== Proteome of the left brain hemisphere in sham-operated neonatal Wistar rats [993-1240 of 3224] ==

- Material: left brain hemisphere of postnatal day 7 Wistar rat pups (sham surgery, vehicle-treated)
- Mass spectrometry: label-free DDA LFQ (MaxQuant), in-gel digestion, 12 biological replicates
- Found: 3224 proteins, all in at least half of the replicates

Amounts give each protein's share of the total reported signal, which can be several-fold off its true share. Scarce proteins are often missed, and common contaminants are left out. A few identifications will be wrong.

rank	id	name	abundance (ppm)
993	NP_445878.1	splicing factor 3B subunit 1	140
994	XP_006252482.1	BTB/POZ domain-containing protein KCTD12	140
995	Nos1	Nitric oxide synthase 1	140
996	XP_017454298.1	nucleoprotein TPR isoform X1	140
997	Pip5k1c	Phosphatidylinositol 4-phosphate 5-kinase type-1 gamma	140
998	NP_001100279.1	vacuolar protein sorting-associated protein 26B	140
999	Pfn1	Profilin-1	140
1000	NP_001034117.2	beta-centractin	140
1001	Lap3	Cytosol aminopeptidase	140
1002	Septin9	Septin-9	140
1003	NP_001001508.2	2-lysophosphatidate phosphatase PLPPR4	140
1004	NP_445916.1	spermidine synthase	140
1005	XP_038941004.1	teneurin-2 isoform X11	140
1006	XP_038948657.1	phospholipid-transporting ATPase IA isoform X3	140
1007	Fyn	Tyrosine-protein kinase Fyn	140
1008	Eif3i	Eukaryotic translation initiation factor 3 subunit I	140
1009	Psmb7	Proteasome subunit beta type-7	140
1010	Prkar1b	cAMP-dependent protein kinase type I-beta regulatory subunit	140
1011	NP_001100057.1	transportin-3	140
1012	Nme1	Nucleoside diphosphate kinase A	140
1013	XP_006233291.1	glycogen debranching enzyme isoform X1	140
1014	Rpl22	Large ribosomal subunit protein eL22	140
1015	Rasgrp2	RAS guanyl-releasing protein 2	140
1016	XP_017446496.1	adenylate kinase isoenzyme 5 isoform X1	140
1017	XP_006233495.1	endophilin-B1 isoform X3	140
1018	NP_001099958.2	mitochondrial carrier homolog 2 isoform 1	140
1019	Metap2	Methionine aminopeptidase 2	140
1020	Arrb1	Beta-arrestin-1	140
1021	Psmb5	Proteasome subunit beta type-5	140
1022	XP_038943073.1	40S ribosomal protein S10-like	140
1023	Cds2	Phosphatidate cytidylyltransferase 2	140
1024	NP_001120791.2	ephrin type-B receptor 2 precursor	140
1025	Eif5	Eukaryotic translation initiation factor 5	140
1026	XP_006236004.1	arf-GAP with GTPase, ANK repeat and PH domain-containing protein 3 isoform X5	140
1027	NP_037038.1	amyloid-like protein 2 isoform 1 precursor	140
1028	Ivd	Isovaleryl-CoA dehydrogenase, mitochondrial	140
1029	Negr1	Neuronal growth regulator 1	140
1030	XP_038966288.1	importin subunit alpha-7 isoform X2	140
1031	XP_038961933.1	MAP kinase-activating death domain protein isoform X1	140
1032	NP_001029306.1	eukaryotic translation initiation factor 3 subunit L	140
1033	Mpp2	MAGUK p55 subfamily member 2	140
1034	NP_001102337.2	protein arginine N-methyltransferase 5	140
1035	XP_002728336.1	elongator complex protein 3 isoform X2	140
1036	NP_001007603.1	glutathione S-transferase omega-1	140
1037	XP_038968385.1	serine/arginine-rich splicing factor 7 isoform X6	140
1038	Gabbr1	Gamma-aminobutyric acid type B receptor subunit 1	140
1039	Mbp	Myelin basic protein	130
1040	NP_001020860.1	26S proteasome non-ATPase regulatory subunit 14	130
1041	Mark1	Serine/threonine-protein kinase MARK1	130
1042	XP_008768208.1	adhesion G protein-coupled receptor L3 isoform X34	130
1043	XP_017456117.1	cullin-2 isoform X1	130
1044	Usp15	Ubiquitin carboxyl-terminal hydrolase 15	130
1045	XP_017444895.1	ataxin-2-like protein isoform X5	130
1046	XP_001055738.1	SWI/SNF complex subunit SMARCC2 isoform X9	130
1047	Dctn4	Dynactin subunit 4	130
1048	Syn3	Synapsin-3	130
1049	NP_001099946.1	methionine aminopeptidase 1	130
1050	XP_038949040.1	heterogeneous nuclear ribonucleoprotein C isoform X1	130
1051	Cadm4	Cell adhesion molecule 4	130
1052	Grm3	Metabotropic glutamate receptor 3	130
1053	Mtpn	Myotrophin	130
1054	Necap1	Adaptin ear-binding coat-associated protein 1	130
1055	Eif3e	Eukaryotic translation initiation factor 3 subunit E	130
1056	XP_008762807.1	CYFIP-related Rac1 interactor A isoform X1	130
1057	Prkar1a	cAMP-dependent protein kinase type I-alpha regulatory subunit	130
1058	Mt-nd5	NADH-ubiquinone oxidoreductase chain 5	130
1059	Rps14	Small ribosomal subunit protein uS11	130
1060	Nrxn3	Neurexin-3	130
1061	NP_001128170.1	delta-1-pyrroline-5-carboxylate dehydrogenase, mitochondrial	130
1062	Hsd17b10	3-hydroxyacyl-CoA dehydrogenase type-2	130
1063	Calb1	Calbindin	130
1064	Nploc4	Nuclear protein localization protein 4 homolog	130
1065	NP_620244.1	cadherin-13	130
1066	NP_001025194.1	dual specificity mitogen-activated protein kinase kinase 4	130
1067	Fkbp4	Peptidyl-prolyl cis-trans isomerase FKBP4	130
1068	Rad23b	UV excision repair protein RAD23 homolog B	130
1069	Elp2	Elongator complex protein 2	130
1070	Arf5	ADP-ribosylation factor 5	130
1071	XP_006252866.1	epidermal growth factor receptor substrate 15-like 1 isoform X4	130
1072	XP_006231408.1	delta-1-pyrroline-5-carboxylate synthase isoform X2	130
1073	Ap3m2	AP-3 complex subunit mu-2	130
1074	Cdh2	Cadherin-2	130
1075	XP_038950865.1	vacuolar protein sorting-associated protein 51 homolog	130
1076	Cul5	Cullin-5	130
1077	Cdk5	Cyclin-dependent kinase 5	130
1078	XP_038957994.1	immunoglobulin superfamily member 3 isoform X3	130
1079	XP_038934469.1	nascent polypeptide-associated complex subunit alpha isoform X1	130
1080	Psmb2	Proteasome subunit beta type-2	130
1081	XP_038960829.1	rho GTPase-activating protein 1 isoform X1	130
1082	Gucy1b1	Guanylate cyclase soluble subunit beta-1	130
1083	Src	Proto-oncogene tyrosine-protein kinase Src	130
1084	Ddah2	Putative hydrolase DDAH2	130
1085	Asrgl1	Isoaspartyl peptidase/L-asparaginase	130
1086	NP_001099633.1	small nuclear ribonucleoprotein Sm D1	130
1087	Prdx4	Peroxiredoxin-4	130
1088	Ptges3	Prostaglandin E synthase 3	130
1089	NP_001100705.1	splicing factor 3A subunit 1	130
1090	Lta4h	Leukotriene A-4 hydrolase	130
1091	Rpl27	Large ribosomal subunit protein eL27	130
1092	Ube2d2	Ubiquitin-conjugating enzyme E2 D2	130
1093	NP_071990.2	phosphoribosyl pyrophosphate synthase-associated protein 1	130
1094	Acaa2	3-ketoacyl-CoA thiolase, mitochondrial	130
1095	Tpt1	Translationally-controlled tumor protein	120
1096	Farsa	Phenylalanine--tRNA ligase alpha subunit	120
1097	NP_001011996.1	C2 domain-containing protein 2-like	120
1098	Myo1b	Unconventional myosin-Ib	120
1099	Gatm	Glycine amidinotransferase, mitochondrial	120
1100	XP_038934669.1	cleavage and polyadenylation specificity factor subunit 6 isoform X5	120
1101	NP_001128359.1	5-nucleotidase domain-containing protein 3	120
1102	XP_038968541.1	putative ATP-dependent RNA helicase DHX57 isoform X4	120
1103	XP_038951472.1	glycylpeptide N-tetradecanoyltransferase 2 isoform X5	120
1104	Ccdc47	PAT complex subunit CCDC47	120
1105	Sgip1	SH3-containing GRB2-like protein 3-interacting protein 1	120
1106	Hnrnpf	Heterogeneous nuclear ribonucleoprotein F	120
1107	Lancl1	Glutathione S-transferase LANCL1	120
1108	Qdpr	Dihydropteridine reductase	120
1109	Cpd	Carboxypeptidase D	120
1110	Arl6ip5	PRA1 family protein 3	120
1111	Apex1	DNA repair nuclease/redox regulator APEX1	120
1112	Rpl23a	Large ribosomal subunit protein uL23	120
1113	Vcan	Versican core protein	120
1114	Cotl1	Coactosin-like protein	120
1115	Rpl9	Large ribosomal subunit protein uL6	120
1116	Eif3g	Eukaryotic translation initiation factor 3 subunit G	120
1117	XP_038949025.1	fermitin family homolog 2 isoform X6	120
1118	Map1s	Microtubule-associated protein 1S	120
1119	Serpinh1	Serpin H1	120
1120	NP_001101954.1	nodal modulator 1 precursor	120
1121	Sgta	Small glutamine-rich tetratricopeptide repeat-containing protein alpha	120
1122	Anxa2	Annexin A2	120
1123	Glod4	Glyoxalase domain-containing protein 4	120
1124	XP_038962655.1	probable phospholipid-transporting ATPase IIA isoform X1	120
1125	Rpl21	Large ribosomal subunit protein eL21	120
1126	NP_001100388.1	fibronectin type III and SPRY domain-containing protein 1	120
1127	Exoc8	Exocyst complex component 8	120
1128	Grm5	Metabotropic glutamate receptor 5	120
1129	Ca2	Carbonic anhydrase 2	120
1130	NP_037219.2	CD81 antigen	120
1131	Ank3	Ankyrin-3	120
1132	NP_001128454.1	MAGUK p55 subfamily member 6	120
1133	Ndrg1	Protein NDRG1	120
1134	XP_038964222.1	protein piccolo isoform X4	120
1135	Slc25a11	Mitochondrial 2-oxoglutarate/malate carrier protein	120
1136	Rpl19	Large ribosomal subunit protein eL19	120
1137	XP_006239307.1	ER membrane protein complex subunit 1 isoform X1	120
1138	Rpl24	Large ribosomal subunit protein eL24	120
1139	XP_038940439.1	stromal membrane-associated protein 1 isoform X3	120
1140	NP_001099959.1	NADH dehydrogenase [ubiquinone] iron-sulfur protein 3, mitochondrial	120
1141	NP_058978.2	proteasome subunit alpha type-5	120
1142	Psmb6	Proteasome subunit beta type-6	120
1143	NP_446209.1	aminoacyl tRNA synthase complex-interacting multifunctional protein 1	120
1144	Snx27	Sorting nexin-27	120
1145	Acsl4	Long-chain-fatty-acid--CoA ligase 4	120
1146	NP_001291463.1	60S ribosomal protein L26	120
1147	Dhx30	ATP-dependent RNA helicase DHX30	120
1148	NP_001101382.1	histone-binding protein RBBP4	120
1149	XP_006243731.1	ras-related protein Rab-6B isoform X1	120
1150	Exoc3	Exocyst complex component 3	120
1151	NP_113817.2	proteasome subunit beta type-4	120
1152	Slc6a1	Sodium- and chloride-dependent GABA transporter 1	120
1153	XP_008769724.1	sideroflexin-1 isoform X1	110
1154	Tecr	Very-long-chain enoyl-CoA reductase	110
1155	Napa	Alpha-soluble NSF attachment protein	110
1156	XP_008761946.1	FSD1-like protein isoform X4	110
1157	Rpl23	Large ribosomal subunit protein uL14	110
1158	XP_008758618.1	PH and SEC7 domain-containing protein 1 isoform X1	110
1159	Hpca	Neuron-specific calcium-binding protein hippocalcin	110
1160	Rpl30	Large ribosomal subunit protein eL30	110
1161	XP_038943479.1	ras-related C3 botulinum toxin substrate 3	110
1162	Isoc1	Isochorismatase domain-containing protein 1	110
1163	Arl3	ADP-ribosylation factor-like protein 3	110
1164	Dpp7	Dipeptidyl peptidase 2	110
1165	NP_062019.2	protein bassoon	110
1166	XP_038956745.1	40S ribosomal protein S12-like	110
1167	Cnksr2	Connector enhancer of kinase suppressor of ras 2	110
1168	XP_038964685.1	IQ motif and SEC7 domain-containing protein 1 isoform X10	110
1169	Gps1	COP9 signalosome complex subunit 1	110
1170	Mtor	Serine/threonine-protein kinase mTOR	110
1171	NP_001120851.1	apoptosis inhibitor 5	110
1172	XP_006254778.1	sorting nexin-2 isoform X1	110
1173	Rabggta	Geranylgeranyl transferase type-2 subunit alpha	110
1174	NP_001258127.1	ubiquitin conjugation factor E4 B	110
1175	Acadl	Long-chain specific acyl-CoA dehydrogenase, mitochondrial	110
1176	NP_001099702.1	cleft lip and palate transmembrane protein 1	110
1177	Nmt1	Glycylpeptide N-tetradecanoyltransferase 1	110
1178	Tra2b	Transformer-2 protein homolog beta	110
1179	Etf1	Eukaryotic peptide chain release factor subunit 1	110
1180	Ptgds	Prostaglandin-H2 D-isomerase	110
1181	Pak1	Serine/threonine-protein kinase PAK 1	110
1182	XP_038945989.1	serrate RNA effector molecule homolog isoform X4	110
1183	NP_001164067.1	baculoviral IAP repeat-containing protein 6	110
1184	Unc13a	Protein unc-13 homolog A	110
1185	Lxn	Latexin	110
1186	Rock2	Rho-associated protein kinase 2	110
1187	Puf60	Poly(U)-binding-splicing factor PUF60	110
1188	XP_038961203.1	rab GTPase-activating protein 1 isoform X1	110
1189	Sarm1	NAD(+) hydrolase SARM1	110
1190	NP_073188.2	60S ribosomal protein L28	110
1191	Vapb	Vesicle-associated membrane protein-associated protein B	110
1192	XP_006246892.1	growth arrest-specific protein 7 isoform X5	110
1193	Ppm1a	Protein phosphatase 1A	110
1194	NP_112513.1	huntingtin-interacting protein 1-related protein isoform 2	110
1195	Acsl1	Long-chain-fatty-acid--CoA ligase 1	110
1196	NP_037098.1	10 kDa heat shock protein, mitochondrial	110
1197	Rpl18a	Large ribosomal subunit protein eL20	110
1198	Itgb1	Integrin beta-1	110
1199	NP_001005889.2	radixin	110
1200	Ykt6	Synaptobrevin homolog YKT6	110
1201	Mat2a	S-adenosylmethionine synthase isoform type-2	110
1202	Brox	BRO1 domain-containing protein BROX	110
1203	XP_038937397.1	leucine-rich repeat and immunoglobulin-like domain-containing nogo receptor-interacting protein 1 isoform X1	110
1204	Nceh1	Neutral cholesterol ester hydrolase 1	110
1205	Psmb3	Proteasome subunit beta type-3	110
1206	Cops3	COP9 signalosome complex subunit 3	110
1207	Vps45	Vacuolar protein sorting-associated protein 45	110
1208	Eif3h	Eukaryotic translation initiation factor 3 subunit H	110
1209	Mif	Macrophage migration inhibitory factor	110
1210	Pgrmc1	Membrane-associated progesterone receptor component 1	110
1211	XP_006250351.1	immunoglobulin superfamily member 8 isoform X3	110
1212	NP_001102155.1	serine/arginine-rich splicing factor 4	110
1213	NP_001093972.1	1,4-alpha-glucan-branching enzyme	110
1214	NP_001093946.1	nectin-1 precursor	110
1215	NP_001102288.1	protein PBDC1	110
1216	NP_001099403.1	actin-related protein 2/3 complex subunit 3	110
1217	XP_006241034.1	NADH dehydrogenase [ubiquinone] iron-sulfur protein 7, mitochondrial isoform X2	110
1218	NP_001100171.1	peptidyl-prolyl cis-trans isomerase NIMA-interacting 1	110
1219	Elavl1	ELAV-like protein 1	110
1220	XP_008758327.2	splicing factor 3B subunit 2 isoform X1	110
1221	Brsk1	Serine/threonine-protein kinase BRSK1	110
1222	XP_006230450.1	SEC23-interacting protein isoform X3	110
1223	Atp1b3	Sodium/potassium-transporting ATPase subunit beta-3	110
1224	NP_001100472.1	septin-8	110
1225	Gnaz	Guanine nucleotide-binding protein G(z) subunit alpha	100
1226	Snca	Alpha-synuclein	100
1227	Cst3	Cystatin-C	100
1228	XP_038945663.1	CAP-Gly domain-containing linker protein 1 isoform X9	100
1229	XP_008757623.1	ubiquitin-protein ligase E3A isoform X3	100
1230	NP_598241.2	T-cell immunomodulatory protein precursor	100
1231	NP_001020576.2	ruvB-like 2	100
1232	Adprh	ADP-ribosylhydrolase ARH1	100
1233	Pld3	5'-3' exonuclease PLD3	100
1234	NP_671742.1	protein phosphatase 1G	100
1235	XP_038958586.1	ubiquitin-associated protein 2-like isoform X1	100
1236	NP_478117.2	splicing factor 1 isoform 2	100
1237	Arhgap44	Rho GTPase-activating protein 44	100
1238	Macroh2a1	Core histone macro-H2A.1	100
1239	Acox1	Peroxisomal acyl-coenzyme A oxidase 1	100
1240	Cd47	Leukocyte surface antigen CD47	100